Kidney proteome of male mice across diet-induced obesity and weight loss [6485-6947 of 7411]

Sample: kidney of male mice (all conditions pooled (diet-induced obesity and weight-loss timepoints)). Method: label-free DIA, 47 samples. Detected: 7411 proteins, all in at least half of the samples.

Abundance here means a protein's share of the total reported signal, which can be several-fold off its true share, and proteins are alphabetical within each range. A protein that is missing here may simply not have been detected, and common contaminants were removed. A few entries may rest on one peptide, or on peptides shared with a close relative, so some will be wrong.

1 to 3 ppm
Abca2 [P41234]; Abl1 [P00520]; Accs [A2AIG8]; Actr6 [Q9D864]; Adam22 [Q9R1V6]; Adcy5 [P84309]; Adgre1 [Q61549]; Agpat4 [Q8K4X7]; Agtpbp1 [Q641K1]; Aig1 [Q9D8B1]; Akt3 [Q9WUA6]; Alg6 [Q3TAE8]; Ammecr1l [Q8JZZ6]; Amot [Q8VHG2]; Ankrd49 [Q8VE42].
Ap4b1 [Q9WV76]; Apba3 [O88888]; Apof [Q91V80]; Arhgap21 [Q6DFV3]; Arhgap45 [Q3TBD2]; Arhgdig [Q62160]; Arhgef10 [Q8C033]; Arhgef15 [Q5FWH6]; Arid2 [E9Q7E2]; Arsk [Q9D2L1]; Asb13 [Q8VBX0]; Atg2a [Q6P4T0]; Atp2c2 [A7L9Z8]; Atpsckmt [Q9D1Z3]; Atrn [Q9WU60].
Axl [Q00993]; B3galnt1 [Q920V1]; B3galt5 [Q9JI67]; B9d1 [Q9R1S0]; Bag4 [Q8CI61]; Bbs5 [Q9CZQ9]; Bicc1 [Q99MQ1]; Bltp1 [A2AAE1]; Bod1 [Q5SQY2]; Brat1 [Q8C3R1]; Brd7 [O88665]; Brd8 [Q8R3B7]; Brpf1 [B2RRD7]; C1s1 [Q8CG14]; C2 [P21180].
C2cd5 [Q7TPS5]; C5ar2 [Q8BW93]; Caap1 [Q8VDY9]; Cacul1 [Q8R0X2]; Camsap2 [Q8C1B1]; Casc3 [Q8K3W3]; Castor1 [Q9CWQ8]; Ccdc126 [Q8BIS8]; Ccdc43 [Q9CR29]; Ccl6 [P27784]; Ccnh [Q61458]; Ccnk [O88874]; Cd44 [P15379]; Cdc27 [A2A6Q5]; Cdk13 [Q69ZA1].
Cdo1 [P60334]; Cdon [Q32MD9]; Cdr2 [P97817]; Cdyl [Q9WTK2]; Cela1 [Q91X79]; Cend1 [Q9JKC6]; Cep290 [Q6A078]; Cfap410 [Q8C6G1]; Cfap418 [Q3UJP5]; Cfdp1 [O88271]; Cgrrf1 [Q8BMJ7]; Chd2 [E9PZM4]; Chd6 [A3KFM7]; Clcn6 [O35454]; Cln3 [Q61124].
Cntfr [O88507]; Col3a1 [P08121]; Colec12 [Q8K4Q8]; Cpeb4 [Q7TN98]; Crebbp [P45481]; Crmp1 [P97427]; Crppa [Q5RJG7]; Crybg3 [Q80W49]; Csf1r [P09581]; Ctdp1 [Q7TSG2]; Cuedc1 [Q8R3V6]; Cul7 [Q8VE73]; Cyct [P00015]; Cyp2u1 [Q9CX98]; Cyp39a1 [Q9JKJ9].
Cyp4v2 [Q9DBW0]; Dapk1 [Q80YE7]; Dcaf5 [Q80T85]; Dda1 [Q9D9Z5]; Ddx24 [Q9ESV0]; Ddx27 [Q921N6]; Ddx59 [Q9DBN9]; Dgkz [Q80UP3]; Dhx32 [Q8BZS9]; Dhx40 [Q6PE54]; Dhx8 [A2A4P0]; Dicer1 [Q8R418]; Dip2b [Q3UH60]; Dnajb14 [Q149L6]; Dnajc15 [Q78YY6].
Dock2 [Q8C3J5]; Dsp [E9Q557]; Dtx3 [Q80V91]; Dvl1 [P51141]; Dync2i1 [Q8C761]; Ebna1bp2 [Q9D903]; Ecd [Q9CS74]; Edc3 [Q8K2D3]; Eed [Q921E6]; Ehbp1 [Q69ZW3]; Ehbp1l1 [Q99MS7]; Ehmt1 [Q5DW34]; Eif4e3 [Q9DBB5]; Elp6 [Q8BK75]; Epg5 [Q80TA9].
Eppk1 [Q8R0W0]; Erbb3 [Q61526]; Ercc4 [Q9QZD4]; Erg [P81270]; Ero1b [Q8R2E9]; Esf1 [Q3V1V3]; Evc2 [Q8K1G2]; Evl [P70429]; Exoc3l4 [Q6DIA2]; Fam174a [Q9D3L0]; Fbxl4 [Q8BH70]; Fbxo2 [Q80UW2]; Fbxo38 [Q8BMI0]; Fbxo45 [Q8K3B1]; Fcn1 [O70165].
Fem1b [Q9Z2G0]; Fer [P70451]; Fgfr4 [Q03142]; Filip1l [Q6P6L0]; Fmn1 [Q05860]; Fnbp4 [Q6ZQ03]; Foxj3 [Q8BUR3]; Fpgs [P48760]; Fry [E9Q8I9]; Gab1 [Q9QYY0]; Gab2 [Q9Z1S8]; Gimap8 [Q75N62]; Gipc3 [Q8R5M0]; Gkap1 [Q9JMB0]; Glt8d1 [Q6NSU3].
Gng11 [P61953]; Gnl2 [Q99LH1]; Gnl3l [Q6PGG6]; Gpatch11 [Q3UFS4]; Gpihbp1 [Q9D1N2]; Gpr108 [Q91WD0]; Gramd2b [Q6PEM6]; Gramd4 [Q8CB44]; Grpel2 [O88396]; Gtf2e2 [Q9D902]; Gtpbp6 [Q3U6U5]; H2-DMb1 [P35737]; Habp2 [Q8K0D2]; Heatr5a [Q5PRF0]; Hemk1 [Q921L7].
Herc2 [Q4U2R1]; Hfe [P70387]; Hira [Q61666]; Hltf [Q6PCN7]; Hmbox1 [Q8BJA3]; Hmgcr [Q01237]; Hps6 [Q8BLY7]; Icoslg [Q9JHJ8]; Ifit2 [Q64112]; Ifitm1 [Q9D103]; Ift88 [Q61371]; Igsf5 [Q7TSN7]; Immp1l [Q9CQU8]; Ino80c [Q8BHA0]; Ints14 [Q8R3P6].
Ints5 [Q8CHT3]; Ipo13 [Q8K0C1]; Ipo8 [Q7TMY7]; Irag1 [Q9WUX5]; Irak1 [Q62406]; Irf5 [P56477]; Itfg2 [Q91WI7]; Itga9 [B8JK39]; Itpripl2 [Q3UV16]; Kalrn [A2CG49]; Kansl3 [A2RSY1]; Kcnn1 [Q9EQR3]; Kcnq1 [P97414]; Kdm3b [Q6ZPY7]; Kdr [P35918].
Kif18a [Q91WD7]; Kif3b [Q61771]; Klhl3 [E0CZ16]; Klhl31 [Q8BWA5]; Kmt2d [Q6PDK2]; Kptn [Q8VCX6]; Krit1 [Q6S5J6]; Lage3 [Q9CR70]; Lca5l [Q8C0X0]; Lrmda [Q9D9B4]; Lrrc66 [Q8K0B3]; Lrriq1 [Q0P5X1]; Ltbp1 [Q8CG19]; Ltbp4 [Q8K4G1]; Lyrm1 [Q9CQB7].
Lysmd1 [Q9D0E3]; Mad2l1bp [Q9DCX1]; Madd [Q80U28]; Maged1 [Q9QYH6]; Magix [Q4KL35]; Map1b [P14873]; Map4k5 [Q8BPM2]; Mbd1 [Q9Z2E2]; Mdm1 [Q9D067]; Med15 [Q924H2]; Med22 [Q62276]; Med23 [Q80YQ2]; Mef2a/Mef2d/Mef2c [Q60929]; Men1 [O88559]; Mgrn1 [Q9D074].
Mindy4 [Q3UQI9]; Mkln1 [O89050]; Mlx [O08609]; Mmtag2 [Q99LX5]; Morc3 [F7BJB9]; Mphosph10 [Q810V0]; Mpp2 [Q9WV34]; Mrm3 [Q5ND52]; Mterf3 [Q8R3J4]; Nat10 [Q8K224]; Nckap1l [Q8K1X4]; Ndor1 [A2AI05]; Ndst1 [Q3UHN9]; Nemp1 [Q6ZQE4]; Nhsl1 [Q8CAF4].
Nipbl [Q6KCD5]; Nkrf [Q8BY02]; Nlrc4 [Q3UP24]; Nol10 [Q5RJG1]; Nol11 [Q8BJW5]; Nop14 [Q8R3N1]; Nop9 [Q8BMC4]; Nr1h4 [Q60641]; Nrde2 [Q80XC6]; Nsd3 [Q6P2L6]; Nsmce1 [Q9D720]; Nsun6 [Q7TS68]; Ntan1 [Q64311]; Ntn1 [O09118]; Nuak2 [Q8BZN4].
Obp1a [Q9D3H2]; Ogfod1 [Q3U0K8]; Optn [Q8K3K8]; Ig heavy chain V regions TEPC 15/S107/HPCM1/HPCM2/HPCM3 (P01787); Ig heavy chain V region MOPC 141 (P01819); Ig heavy chain V region RF (P18524); Pcgf6 [Q99NA9]; Pcnx3 [Q8VI59]; Phc2 [Q9QWH1]; Phc3 [Q8CHP6]; Phf11 [A6H5X4]; Phf14 [Q9D4H9]; Phka2 [Q8BWJ3]; Pitpnm2 [Q6ZPQ6]; Plaat3 [Q8R3U1].
Plekhm2 [Q80TQ5]; Plxna1 [P70206]; Plxna4 [Q80UG2]; Plxnd1 [Q3UH93]; Pnisr [A2AJT4]; Pnlip [Q6P8U6]; Pno1 [Q9CPS7]; Pnpla2 [Q8BJ56]; Pold1 [P52431]; Pold3 [Q9EQ28]; Polr1b [P70700]; Polr2m [Q6P6I6]; Porcn [Q9JJJ7]; Ppp1r37 [Q8BKR5]; Prap1 [Q80XD8].
Prkdc [P97313]; Prmt9 [Q3U3W5]; Prph [P15331]; Prrc2b [Q7TPM1]; Psmg4 [P0C7N9]; Pstpip2 [Q99M15]; Ptrh1 [Q8BW00]; Pus10 [Q9D3U0]; Splicing factor C9orf78 homolog (Q3TQI7); Uncharacterized protein KIAA1143 homolog (Q8K039); UPF0669 protein C6orf120 homolog (Q9DAY5); Rab11fip1 [Q9D620]; Rab28 [Q99KL7]; Rad50 [P70388]; Ranbp9 [P69566].
Rasgrp2 [Q9QUG9]; Rassf7 [Q9DD19]; Rbck1 [Q9WUB0]; Rbl2 [Q64700]; Rbm19 [Q8R3C6]; Retreg1 [Q8VE91]; Rfc1 [P35601]; Rfc4 [Q99J62]; Rfx5 [Q9JL61]; Rgp1 [Q8BHT7]; Rhag [Q9QUT0]; Rhbdf2 [Q80WQ6]; Rif1 [Q6PR54]; Rilpl1 [Q9JJC6]; Rit1 [P70426].
Rmi1 [Q9D4G9]; Rnf135 [Q9CWS1]; Rnf2 [Q9CQJ4]; Rnf25 [Q9QZR0]; Ror1 [Q9Z139]; Rpain [Q9CWY9]; Rpp40 [Q8R1F9]; Rps6kc1 [Q8BLK9]; Rrp1b [Q91YK2]; Rrp8 [Q9DB85]; Rtkn [Q8C6B2]; Saa1 [P05366]; Samd4b [Q80XS6]; Sash1 [P59808]; Scaf1 [Q5U4C3].
Scarf2 [P59222]; Secisbp2l [Q6A098]; Selenow [P63300]; Serpina7 [P61939]; Setd1a [E9PYH6]; Setd2 [E9Q5F9]; Sgf29 [Q9DA08]; Sgms2 [Q9D4B1]; Sh3bp2 [Q06649]; Sh3bp4 [Q921I6]; Sh3kbp1 [Q8R550]; Sharpin [Q91WA6]; Sin3b [Q62141]; Sipa1l3 [G3X9J0]; Sirt7 [Q8BKJ9].
Slc10a5 [Q5PT54]; Slc14a1 [Q8VHL0]; Slc16a14 [Q8K1C7]; Slc16a9 [Q7TM99]; Slc18a1 [Q8R090]; Slc25a29 [Q8BL03]; Slc30a2 [Q2HJ10]; Slc35d2 [Q762D5]; Slc46a3 [Q9DC26]; Slc4a7 [Q8BTY2]; Slc6a20a [Q8VDB9]; Slc6a9 [P28571]; Smarcal1 [Q8BJL0]; Smg8 [Q8VE18]; Smok2a [Q9QYZ6].
Sos2 [Q02384]; Sowahc [Q8C0J6]; Sp1 [O89090]; Sp110 [Q8BVK9]; Sparcl1 [P70663]; Spata13 [Q5DU57]; Spen [Q62504]; Spg11 [Q3UHA3]; Sphk1 [Q8CI15]; Spidr [Q8BGX7]; Spmip9 [Q9DAG4]; Spn [P15702]; Spns1 [Q8R0G7]; Sppl2b [Q3TD49]; Spsb2 [O88838].
Srgap1 [Q91Z69]; Ss18 [Q62280]; Ssbp2 [Q9CYZ8]; Stat2 [Q9WVL2]; Stau2 [Q8CJ67]; Stbd1 [Q8C7E7]; Suds3 [Q8BR65]; Sult1b1 [Q9QWG7]; Syde1 [Q9DBZ9]; Syne3 [Q4FZC9]; Sytl4 [Q9R0Q1]; Taf5 [Q8C092]; Taf8 [Q9EQH4]; Tasor [Q69ZR9]; Tbc1d2b [Q3U0J8].
Tbc1d9 [Q3UYK3]; Tbp [P29037]; Tcp11l1 [Q8BTG3]; Tdrp [Q8C5P7]; Tfpt [Q3U1J1]; Tjap1 [Q9DCD5]; Tlcd5 [Q3TYE7]; Tlk1 [Q8C0V0]; Tlr8 [P58682]; Tmc1 [Q8R4P5]; Tmem161b [Q8C2L6]; Tmem167b [Q80X45]; Tmem222 [Q8BVA2]; Tmem45a [Q60774]; Tmem50b [Q9D1X9].
Tmem51 [Q99LG1]; Tmem88 [Q9D0N8]; Tmtc4 [Q8BG19]; Tmub2 [Q3V209]; Tnfaip2 [Q61333]; Tnfrsf21 [Q9EPU5]; Tnr [Q8BYI9]; Tomm5 [B1AXP6]; Tp53bp1 [P70399]; Traf4 [Q61382]; Trappc6a [Q78XR0]; Trim60 [Q8VI40]; Trio [Q0KL02]; Trpc4ap [Q9JLV2]; Trrap [Q80YV3].
Ttll3 [A4Q9E5]; Tyw5 [A2RSX7]; Ubr5 [Q80TP3]; Urb1 [Q571H0]; Urgcp [Q5NCI0]; Usp3 [Q91W36]; Usp33 [Q8R5K2]; Usp38 [Q8BW70]; Utp18 [Q5SSI6]; Utp23 [Q9CX11]; Utp3 [Q9JI13]; Vav3 [Q9R0C8]; Wdr19 [Q3UGF1]; Wdr3 [Q8BHB4]; Wdr4 [Q9EP82].
Wdr47 [Q8CGF6]; Wdr55 [Q9CX97]; Wdr70 [Q3TWF6]; Wdtc1 [Q80ZK9]; Wfdc2 [Q9DAU7]; Wipf2 [Q6PEV3]; Wnk4 [Q80UE6]; Wrnip1 [Q91XU0]; Wscd2 [D4PHA7]; Wwc1 [Q5SXA9]; Xxylt1 [Q3U4G3]; Ybx2 [Q9Z2C8]; Ythdf2 [Q91YT7]; Zc3h13 [E9Q784]; Zcchc17 [Q9ESX4].
Zcchc3 [Q8BPK2]; Zdhhc21 [Q9D270]; Zeb2 [Q9R0G7]; Zer1 [Q80ZJ6]; Zfp91 [Q62511]; Zfyve26 [Q5DU37]; Zfyve27 [Q3TXX3]; Zgpat [Q8VDM1]; Zkscan1 [Q8BGS3]; Zmynd10 [Q99ML0]; Znf148 [Q61624]; Znf598 [Q80YR4]; Znf768 [Q8R0T2].